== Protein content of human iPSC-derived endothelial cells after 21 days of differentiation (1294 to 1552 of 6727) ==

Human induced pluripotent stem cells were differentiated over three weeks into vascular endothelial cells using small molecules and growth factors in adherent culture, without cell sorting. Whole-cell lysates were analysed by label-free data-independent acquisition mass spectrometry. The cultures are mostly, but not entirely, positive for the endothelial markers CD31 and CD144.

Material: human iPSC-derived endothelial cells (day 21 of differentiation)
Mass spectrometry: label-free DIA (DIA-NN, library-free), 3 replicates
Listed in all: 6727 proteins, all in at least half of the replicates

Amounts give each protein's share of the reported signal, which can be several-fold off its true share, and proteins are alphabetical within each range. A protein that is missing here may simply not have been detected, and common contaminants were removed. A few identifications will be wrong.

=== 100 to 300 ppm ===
{"gene": "AP3D1", "protein_id": "O14617"}
{"gene": "ARL8B", "protein_id": "Q9NVJ2"}
{"gene": "BCKDHA", "protein_id": "P12694"}
{"gene": "BLVRB", "protein_id": "P30043"}
{"gene": "CDS2", "protein_id": "O95674"}
{"gene": "GNAQ", "protein_id": "P50148"}
{"gene": "HDAC1", "protein_id": "Q13547"}
{"gene": "HEATR1", "protein_id": "Q9H583"}
{"gene": "HIBADH", "protein_id": "P31937"}
{"gene": "HIBCH", "protein_id": "Q6NVY1"}
{"gene": "HTRA3", "protein_id": "P83110"}
{"gene": "HUWE1", "protein_id": "Q7Z6Z7"}
{"gene": "IDE", "protein_id": "P14735"}
{"gene": "MAN2B1", "protein_id": "O00754"}
{"gene": "MAPK1", "protein_id": "P28482"}
{"gene": "MFGE8", "protein_id": "Q08431"}
{"gene": "MRPL23", "protein_id": "Q16540"}
{"gene": "MRPS5", "protein_id": "P82675"}
{"gene": "MRPS9", "protein_id": "P82933"}
{"gene": "MYO1E", "protein_id": "Q12965"}
{"gene": "NAT10", "protein_id": "Q9H0A0"}
{"gene": "NHP2", "protein_id": "Q9NX24"}
{"gene": "NSF", "protein_id": "P46459"}
{"gene": "NUDC", "protein_id": "Q9Y266"}
{"gene": "NUP88", "protein_id": "Q99567"}
{"gene": "PGLS", "protein_id": "O95336"}
{"gene": "PLA2G15", "protein_id": "Q8NCC3"}
{"gene": "PRRC1", "protein_id": "Q96M27"}
{"gene": "PTX3", "protein_id": "P26022"}
{"gene": "PWP1", "protein_id": "Q13610"}
{"gene": "QKI", "protein_id": "Q96PU8"}
{"gene": "RAB13", "protein_id": "P51153"}
{"gene": "RAB23", "protein_id": "Q9ULC3"}
{"gene": "RANBP2", "protein_id": "P49792"}
{"gene": "RNPS1", "protein_id": "Q15287"}
{"gene": "SCP2", "protein_id": "P22307"}
{"gene": "SEC24B", "protein_id": "O95487"}
{"gene": "SSRP1", "protein_id": "Q08945"}
{"gene": "TFG", "protein_id": "Q92734"}
{"gene": "TSG101", "protein_id": "Q99816"}
{"gene": "UBE2V1/UBE2V2", "protein_id": "Q13404"}

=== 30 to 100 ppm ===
{"symbol": "ABHD12", "accession": "Q8N2K0"}
{"symbol": "ACADVL", "accession": "P49748"}
{"symbol": "ACIN1", "accession": "Q9UKV3"}
{"symbol": "ACOT13", "accession": "Q9NPJ3"}
{"symbol": "ACSL4", "accession": "O60488"}
{"symbol": "ACTL6A", "accession": "O96019"}
{"symbol": "ADD1", "accession": "P35611"}
{"symbol": "ADD3", "accession": "Q9UEY8"}
{"symbol": "ADGRF5", "accession": "Q8IZF2"}
{"symbol": "ALDH1B1", "accession": "P30837"}
{"symbol": "ANO6", "accession": "Q4KMQ2"}
{"symbol": "AP1G1", "accession": "O43747"}
{"symbol": "AP3B1", "accession": "O00203"}
{"symbol": "APOOL", "accession": "Q6UXV4"}
{"symbol": "ATP13A1", "accession": "Q9HD20"}
{"symbol": "ATP6V1H", "accession": "Q9UI12"}
{"symbol": "ATXN10", "accession": "Q9UBB4"}
{"symbol": "AZGP1", "accession": "P25311"}
{"symbol": "BAG3", "accession": "O95817"}
{"symbol": "BOP1", "accession": "Q14137"}
{"symbol": "BPNT2", "accession": "Q9NX62"}
{"symbol": "BUB3", "accession": "O43684"}
{"symbol": "CACYBP", "accession": "Q9HB71"}
{"symbol": "CAPRIN1", "accession": "Q14444"}
{"symbol": "CARM1", "accession": "Q86X55"}
{"symbol": "CCNY", "accession": "Q8ND76"}
{"symbol": "CD63", "accession": "P08962"}
{"symbol": "CDH2", "accession": "P19022"}
{"symbol": "CFL2", "accession": "Q9Y281"}
{"symbol": "CHMP4B", "accession": "Q9H444"}
{"symbol": "CISD2", "accession": "Q8N5K1"}
{"symbol": "CNP", "accession": "P09543"}
{"symbol": "COL5A1", "accession": "P20908"}
{"symbol": "COL6A2", "accession": "P12110"}
{"symbol": "COPZ1", "accession": "P61923"}
{"symbol": "CPNE3", "accession": "O75131"}
{"symbol": "CPSF3", "accession": "Q9UKF6"}
{"symbol": "CPSF4", "accession": "O95639"}
{"symbol": "CRKL", "accession": "P46109"}
{"symbol": "CRMP1", "accession": "Q14194"}
{"symbol": "CROT", "accession": "Q9UKG9"}
{"symbol": "CRYZ", "accession": "Q08257"}
{"symbol": "CSNK2A2", "accession": "P19784"}
{"symbol": "CSTF2/CSTF2T", "accession": "P33240"}
{"symbol": "DBNL", "accession": "Q9UJU6"}
{"symbol": "DBT", "accession": "P11182"}
{"symbol": "DDRGK1", "accession": "Q96HY6"}
{"symbol": "DDX18", "accession": "Q9NVP1"}
{"symbol": "DDX42", "accession": "Q86XP3"}
{"symbol": "DES", "accession": "P17661"}
{"symbol": "DHRS7", "accession": "Q9Y394"}
{"symbol": "DIS3", "accession": "Q9Y2L1"}
{"symbol": "DNAJC11", "accession": "Q9NVH1"}
{"symbol": "EBP", "accession": "Q15125"}
{"symbol": "ECHDC1", "accession": "Q9NTX5"}
{"symbol": "ECI1", "accession": "P42126"}
{"symbol": "ECPAS", "accession": "Q5VYK3"}
{"symbol": "EFEMP1", "accession": "Q12805"}
{"symbol": "EIF2S3", "accession": "P41091"}
{"symbol": "EIF3F", "accession": "O00303"}
{"symbol": "EIF3H", "accession": "O15372"}
{"symbol": "EIF4E2", "accession": "O60573"}
{"symbol": "EWSR1", "accession": "Q01844"}
{"symbol": "EXOSC8", "accession": "Q96B26"}
{"symbol": "FAF2", "accession": "Q96CS3"}
{"symbol": "FAM114A1", "accession": "Q8IWE2"}
{"symbol": "FAM98A", "accession": "Q8NCA5"}
{"symbol": "FBLL1/FBL", "accession": "A6NHQ2"}
{"symbol": "FBN1", "accession": "P35555"}
{"symbol": "FDPS", "accession": "P14324"}
{"symbol": "FECH", "accession": "P22830"}
{"symbol": "FKBP5", "accession": "Q13451"}
{"symbol": "FKBP7", "accession": "Q9Y680"}
{"symbol": "FSTL1", "accession": "Q12841"}
{"symbol": "GADD45GIP1", "accession": "Q8TAE8"}
{"symbol": "GART", "accession": "P22102"}
{"symbol": "GFM1", "accession": "Q96RP9"}
{"symbol": "GHITM", "accession": "Q9H3K2"}
{"symbol": "GJA1", "accession": "P17302"}
{"symbol": "GLOD4", "accession": "Q9HC38"}
{"symbol": "GNAS", "accession": "P63092"}
{"symbol": "GRWD1", "accession": "Q9BQ67"}
{"symbol": "H6PD", "accession": "O95479"}
{"symbol": "HDGFL3", "accession": "Q9Y3E1"}
{"symbol": "IAH1", "accession": "Q2TAA2"}
{"symbol": "IGFBP7", "accession": "Q16270"}
{"symbol": "INF2", "accession": "Q27J81"}
{"symbol": "KDSR", "accession": "Q06136"}
{"symbol": "KGD4", "accession": "P82909"}
{"symbol": "KIF22", "accession": "Q14807"}
{"symbol": "KPNA3", "accession": "O00505"}
{"symbol": "KTN1", "accession": "Q86UP2"}
{"symbol": "L3HYPDH", "accession": "Q96EM0"}
{"symbol": "LAMTOR2", "accession": "Q9Y2Q5"}
{"symbol": "LAS1L", "accession": "Q9Y4W2"}
{"symbol": "LDAH", "accession": "Q9H6V9"}
{"symbol": "LIMS3/LIMS4", "accession": "P0CW19"}
{"symbol": "LOXL2", "accession": "Q9Y4K0"}
{"symbol": "LRRC47", "accession": "Q8N1G4"}
{"symbol": "LSM8", "accession": "O95777"}
{"symbol": "MAP1LC3A", "accession": "Q9H492"}
{"symbol": "MAP4K4", "accession": "O95819"}
{"symbol": "MAP7D1", "accession": "Q3KQU3"}
{"symbol": "MAT2B", "accession": "Q9NZL9"}
{"symbol": "MCTS1", "accession": "Q9ULC4"}
{"symbol": "ME2", "accession": "P23368"}
{"symbol": "MPC2", "accession": "O95563"}
{"symbol": "MRPL38", "accession": "Q96DV4"}
{"symbol": "MRPL41", "accession": "Q8IXM3"}
{"symbol": "MRPS11", "accession": "P82912"}
{"symbol": "MRPS25", "accession": "P82663"}
{"symbol": "MRPS35", "accession": "P82673"}
{"symbol": "MRTO4", "accession": "Q9UKD2"}
{"symbol": "MTA2", "accession": "O94776"}
{"symbol": "MYO1B", "accession": "O43795"}
{"symbol": "NAPA", "accession": "P54920"}
{"symbol": "NAXE", "accession": "Q8NCW5"}
{"symbol": "NCSTN", "accession": "Q92542"}
{"symbol": "NDUFA12", "accession": "Q9UI09"}
{"symbol": "NDUFA2", "accession": "O43678"}
{"symbol": "NDUFB3", "accession": "O43676"}
{"symbol": "NDUFS8", "accession": "O00217"}
{"symbol": "NDUFV1", "accession": "P49821"}
{"symbol": "NEFM/VIM/DES/…", "accession": "P07197"}
{"symbol": "NIFK", "accession": "Q9BYG3"}
{"symbol": "NIPSNAP2", "accession": "O75323"}
{"symbol": "NLRP1", "accession": "Q9C000"}
{"symbol": "NOSIP", "accession": "Q9Y314"}
{"symbol": "NPC1", "accession": "O15118"}
{"symbol": "NPR3", "accession": "P17342"}
{"symbol": "NSFL1C", "accession": "Q9UNZ2"}
{"symbol": "NUP205", "accession": "Q92621"}
{"symbol": "NUP35", "accession": "Q8NFH5"}
{"symbol": "NUP98", "accession": "P52948"}
{"symbol": "NUTF2", "accession": "P61970"}
{"symbol": "NXN", "accession": "Q6DKJ4"}
{"symbol": "OXCT1", "accession": "P55809"}
{"symbol": "PAFAH1B3", "accession": "Q15102"}
{"symbol": "PALMD", "accession": "Q9NP74"}
{"symbol": "PBXIP1", "accession": "Q96AQ6"}
{"symbol": "PDCL3", "accession": "Q9H2J4"}
{"symbol": "PDXDC1", "accession": "Q6P996"}
{"symbol": "PGK2", "accession": "P07205"}
{"symbol": "PHYHIP", "accession": "Q92561"}
{"symbol": "PLPBP", "accession": "O94903"}
{"symbol": "PLXND1", "accession": "Q9Y4D7"}
{"symbol": "PML", "accession": "P29590"}
{"symbol": "PMVK", "accession": "Q15126"}
{"symbol": "PNN", "accession": "Q9H307"}
{"symbol": "POLDIP2", "accession": "Q9Y2S7"}
{"symbol": "PRKACB", "accession": "P22694"}
{"symbol": "PRKCG/PRKCA", "accession": "P05129"}
{"symbol": "PRPF31", "accession": "Q8WWY3"}
{"symbol": "PRPF4", "accession": "O43172"}
{"symbol": "PSMD13", "accession": "Q9UNM6"}
{"symbol": "PSMD4", "accession": "P55036"}
{"symbol": "PSMD7", "accession": "P51665"}
{"symbol": "PSMD8", "accession": "P48556"}
{"symbol": "PTMA", "accession": "P06454"}
{"symbol": "PTRH2", "accession": "Q9Y3E5"}
{"symbol": "RAB31", "accession": "Q13636"}
{"symbol": "RAB32", "accession": "Q13637"}
{"symbol": "RABL6", "accession": "Q3YEC7"}
{"symbol": "RAE1", "accession": "P78406"}
{"symbol": "RETSAT", "accession": "Q6NUM9"}
{"symbol": "RHEB", "accession": "Q15382"}
{"symbol": "RNPEP", "accession": "Q9H4A4"}
{"symbol": "RPA1", "accession": "P27694"}
{"symbol": "RPS4Y1/RPS4X", "accession": "P22090"}
{"symbol": "S100A10", "accession": "P60903"}
{"symbol": "SART3", "accession": "Q15020"}
{"symbol": "SCFD2", "accession": "Q8WU76"}
{"symbol": "SEC24A", "accession": "O95486"}
{"symbol": "SF3A2", "accession": "Q15428"}
{"symbol": "SF3B4", "accession": "Q15427"}
{"symbol": "SIAE", "accession": "Q9HAT2"}
{"symbol": "SIGMAR1", "accession": "Q99720"}
{"symbol": "SLC2A3", "accession": "P11169"}
{"symbol": "SMS", "accession": "P52788"}
{"symbol": "SNX6", "accession": "Q9UNH7"}
{"symbol": "SNX9", "accession": "Q9Y5X1"}
{"symbol": "SP100", "accession": "P23497"}
{"symbol": "SPTLC2", "accession": "O15270"}
{"symbol": "SRP54", "accession": "P61011"}
{"symbol": "SRP72", "accession": "O76094"}
{"symbol": "SRSF4", "accession": "Q08170"}
{"symbol": "SRSF5", "accession": "Q13243"}
{"symbol": "STMN1", "accession": "P16949"}
{"symbol": "SUCLA2", "accession": "Q9P2R7"}
{"symbol": "TBL3", "accession": "Q12788"}
{"symbol": "TCEA1", "accession": "P23193"}
{"symbol": "TEX10", "accession": "Q9NXF1"}
{"symbol": "THOC3", "accession": "Q96J01"}
{"symbol": "THY1", "accession": "P04216"}
{"symbol": "TINAGL1", "accession": "Q9GZM7"}
{"symbol": "TIPRL", "accession": "O75663"}
{"symbol": "TMX1", "accession": "Q9H3N1"}
{"symbol": "TNKS1BP1", "accession": "Q9C0C2"}
{"symbol": "TP53BP1", "accession": "Q12888"}
{"symbol": "TRIP12", "accession": "Q14669"}
{"symbol": "TRPV2", "accession": "Q9Y5S1"}
{"symbol": "TTLL12", "accession": "Q14166"}
{"symbol": "TTYH3", "accession": "Q9C0H2"}
{"symbol": "UBE2I", "accession": "P63279"}
{"symbol": "UBXN7", "accession": "O94888"}
{"symbol": "UMPS", "accession": "P11172"}
{"symbol": "UQCRB", "accession": "P14927"}
{"symbol": "UQCRFS1", "accession": "P47985"}
{"symbol": "VAMP3", "accession": "Q15836"}
{"symbol": "VBP1", "accession": "P61758"}
{"symbol": "VPS13C", "accession": "Q709C8"}
{"symbol": "VPS26B", "accession": "Q4G0F5"}
{"symbol": "VPS29", "accession": "Q9UBQ0"}
{"symbol": "VTA1", "accession": "Q9NP79"}
{"symbol": "WASHC5", "accession": "Q12768"}
{"symbol": "WDR77", "accession": "Q9BQA1"}
{"symbol": "WDR82", "accession": "Q6UXN9"}
{"symbol": "YBX3", "accession": "P16989"}